Title: wu:fi12h07 Uncharacterized protein LOC550326 precursor in Danio rerio

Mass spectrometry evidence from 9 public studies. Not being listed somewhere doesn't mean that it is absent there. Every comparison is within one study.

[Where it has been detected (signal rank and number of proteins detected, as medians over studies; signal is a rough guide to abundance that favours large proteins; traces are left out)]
• embryo: rank 730 of 2700 (2 studies, 460 to 1000)
• gastrointestinal tract: rank 740 of 1700 (1 study)
• larva: rank 2000 of 6000 (1 study)
• endothelial cells: rank 1300 of 2000 (1 study)
• eye: rank 1800 of 2700 (1 study)
• larval trunk: rank 2700 of 5700 (1 study)
• PAC2 cells: rank 3300 of 6400 (1 study)
• liver: rank 3300 of 5200 (1 study)

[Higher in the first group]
• bbs1 knockout vs wild type [whole eyes of adult zebrafish]: 2.4-fold (n=4)
• day 28 (late stationary phase) vs day 4 (early exponential phase) [zebrafish PAC2 embryonic cell line cultured cells]: 2-fold (n=3)